Proteins co-immunoprecipitated with XRN1 from mock-infected human cells

XRN1 is the main cytoplasmic 5'-to-3' exoribonuclease; it degrades mRNAs after their 5' cap has been removed. Endogenous XRN1 was immunoprecipitated from uninfected cultured human cells and compared with a control pull-down using an anti-GFP antibody. This is the mock-infected baseline for a study asking how Sindbis virus, an alphavirus, uses cellular mRNA decay.

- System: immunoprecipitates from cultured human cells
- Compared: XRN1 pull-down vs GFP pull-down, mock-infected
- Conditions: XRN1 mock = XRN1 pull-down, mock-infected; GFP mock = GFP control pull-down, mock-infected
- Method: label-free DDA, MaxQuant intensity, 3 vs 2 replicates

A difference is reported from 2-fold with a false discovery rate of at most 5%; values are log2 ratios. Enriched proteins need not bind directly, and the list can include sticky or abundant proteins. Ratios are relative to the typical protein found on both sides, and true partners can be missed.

Of 214 proteins tested, 96 were enriched.

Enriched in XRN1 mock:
- RPS11 (Small ribosomal subunit protein uS17) [+4.6]
- RPL8 (Large ribosomal subunit protein uL2) [+4.3]
- DHX9 (ATP-dependent RNA helicase A) [+4.2]
- RPS6 (Small ribosomal subunit protein eS6) [+4.1]
- RPL7A (Large ribosomal subunit protein eL8) [+3.8]
- RPL7 (Large ribosomal subunit protein uL30) [+3.7]
- RPL4 (Large ribosomal subunit protein uL4) [+3.5]
- RPS9 (Small ribosomal subunit protein uS4) [+3.3]
- PABPC1 (Polyadenylate-binding protein 1) [+3.3]
- RPS4X (Small ribosomal subunit protein eS4, X isoform) [+3.2]
- SRSF7 (Serine/arginine-rich splicing factor 7) [+3.0]
- DDX3X/DDX3Y (ATP-dependent RNA helicase DDX3X) [+3.0]
- HNRNPUL1 (Heterogeneous nuclear ribonucleoprotein U-like protein 1) [+3.0]
- RPL3 (Large ribosomal subunit protein uL3) [+2.9]
- RPS3A (Small ribosomal subunit protein eS1) [+2.8]
- RPL23A (Large ribosomal subunit protein uL23) [+2.7]
- RBM39 (RNA-binding protein 39) [+2.7]
- RPS8 (Small ribosomal subunit protein eS8) [+2.5]
- RPL11 (Large ribosomal subunit protein uL5) [+2.5]
- RPL13A/RPL13AP3 (Large ribosomal subunit protein uL13) [+2.4]
- RPS16 (Small ribosomal subunit protein uS9) [+2.4]
- RPL14 (Large ribosomal subunit protein eL14) [+2.2]
- RPL27 (Large ribosomal subunit protein eL27) [+2.2]
- RPL18 (Large ribosomal subunit protein eL18) [+2.1]
- RPL27A (Large ribosomal subunit protein uL15) [+2.0]
- HSPA8 (Heat shock cognate 71 kDa protein) [+2.0]
- RPS20 (Small ribosomal subunit protein uS10) [+1.9]
- LARP1 (La-related protein 1) [+1.8]
- RPL6 (Large ribosomal subunit protein eL6) [+1.8]
- HSPA1A/HSPA1B (Heat shock 70 kDa protein 1A) [+1.8]
- RPS2 (Small ribosomal subunit protein uS5) [+1.7]
- SRSF6 (Serine/arginine-rich splicing factor 6) [+1.7]
- RPL10A (Large ribosomal subunit protein uL1) [+1.6]
- RPS24 (Small ribosomal subunit protein eS24) [+1.6]
- GNL3 (Guanine nucleotide-binding protein-like 3) [+1.6]
- RPL13 (Large ribosomal subunit protein eL13) [+1.6]
- RPL24 (Large ribosomal subunit protein eL24) [+1.6]
- H1-10 (Histone H1.10) [+1.5]

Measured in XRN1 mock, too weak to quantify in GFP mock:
- XRN1 (5'-3' exoribonuclease 1) [3/3 replicates]
- YTHDC2 (3'-5' RNA helicase YTHDC2) [3/3 replicates]
- EDC4 (Enhancer of mRNA-decapping protein 4) [3/3 replicates]
- RPL26L1/RPL26 (Ribosomal protein uL24-like) [3/3 replicates]
- RPL15 (Large ribosomal subunit protein eL15) [3/3 replicates]
- RPL31 (Large ribosomal subunit protein eL31) [3/3 replicates]
- GTPBP1 (GTP-binding protein 1) [3/3 replicates]
- IGF2BP1 (Insulin-like growth factor 2 mRNA-binding protein 1) [3/3 replicates]
- RPL19 (Large ribosomal subunit protein eL19) [3/3 replicates]
- PATL1 (Protein PAT1 homolog 1) [3/3 replicates]
- MOV10 (Helicase MOV-10) [3/3 replicates]
- RPL34 (Large ribosomal subunit protein eL34) [3/3 replicates]
- RPL10 (Large ribosomal subunit protein uL16) [3/3 replicates]
- DHX30 (ATP-dependent RNA helicase DHX30) [3/3 replicates]
- RPL12 (Large ribosomal subunit protein uL11) [3/3 replicates]
- DDX6 (Probable ATP-dependent RNA helicase DDX6) [3/3 replicates]
- PABPC4 (Polyadenylate-binding protein 4) [3/3 replicates]
- RPS23 (Small ribosomal subunit protein uS12) [3/3 replicates]
- ZC3HAV1 (Zinc finger CCCH-type antiviral protein 1) [3/3 replicates]
- RPL17 (Large ribosomal subunit protein uL22) [3/3 replicates]
- RPL5 (Large ribosomal subunit protein uL18) [3/3 replicates]
- DIS3L2 (DIS3-like exonuclease 2) [3/3 replicates]
- RPLP0/RPLP0P6 (Large ribosomal subunit protein uL10) [3/3 replicates]
- SRSF10 (Serine/arginine-rich splicing factor 10) [3/3 replicates]
- RPL35 (Large ribosomal subunit protein uL29) [3/3 replicates]
- SIAH1/SIAH2 (E3 ubiquitin-protein ligase SIAH1) [3/3 replicates]
- RPS17 (Small ribosomal subunit protein eS17) [3/3 replicates]
- NKRF (NF-kappa-B-repressing factor) [3/3 replicates]
- CDC5L (Cell division cycle 5-like protein) [3/3 replicates]
- RPS15A (Small ribosomal subunit protein uS8) [3/3 replicates]
- EDC3 (Enhancer of mRNA-decapping protein 3) [3/3 replicates]
- HSPA9 (Stress-70 protein, mitochondrial) [3/3 replicates]
- DDX5 (Probable ATP-dependent RNA helicase DDX5) [3/3 replicates]
- IGF2BP3 (Insulin-like growth factor 2 mRNA-binding protein 3) [3/3 replicates]
- SRPK1 (SRSF protein kinase 1) [3/3 replicates]
- XRN2 (5'-3' exoribonuclease 2) [3/3 replicates]
- FXR2 (RNA-binding protein FXR2) [3/3 replicates]
- PURA (Transcriptional activator protein Pur-alpha) [3/3 replicates]
- ILF2 (Interleukin enhancer-binding factor 2) [3/3 replicates]
- RPS7 (Small ribosomal subunit protein eS7) [3/3 replicates]
- HSPA5 (Endoplasmic reticulum chaperone BiP) [3/3 replicates]
- HNRNPF (Heterogeneous nuclear ribonucleoprotein F) [3/3 replicates]
- GOLGA4 (Golgin subfamily A member 4) [3/3 replicates]
- KHSRP (Far upstream element-binding protein 2) [3/3 replicates]
- MATR3 (Matrin-3) [3/3 replicates]
- RPL9 (Large ribosomal subunit protein uL6) [3/3 replicates]
- RBMX/RBMXL1 (RNA-binding motif protein, X chromosome) [3/3 replicates]
- DCP1A (mRNA-decapping enzyme 1A) [3/3 replicates]
- HNRNPH1 (Heterogeneous nuclear ribonucleoprotein H) [3/3 replicates]
- RBM12B (RNA-binding protein 12B) [3/3 replicates]
- TRA2B (Transformer-2 protein homolog beta) [3/3 replicates]
- DDX50 (ATP-dependent RNA helicase DDX50) [3/3 replicates]
- DDX41 (Probable ATP-dependent RNA helicase DDX41) [3/3 replicates]
- PRPF19 (Pre-mRNA-processing factor 19) [3/3 replicates]
- BCLAF1 (Bcl-2-associated transcription factor 1) [3/3 replicates]
- FAM120A (Constitutive coactivator of PPAR-gamma-like protein 1) [3/3 replicates]
- NUDT21 (Cleavage and polyadenylation specificity factor subunit 5) [3/3 replicates]
- TRA2A (Transformer-2 protein homolog alpha) [3/3 replicates]

Several components of the 5'-to-3' decay and decapping machinery (EDC4, PATL1) and the RNA helicases MOV10 and YTHDC2 were found only with XRN1. Many ribosomal proteins are also enriched, which fits XRN1's known association with ribosomes during co-translational decay. Abundant RNA-binding proteins often co-purify through shared RNA, though, and no nuclease treatment is described.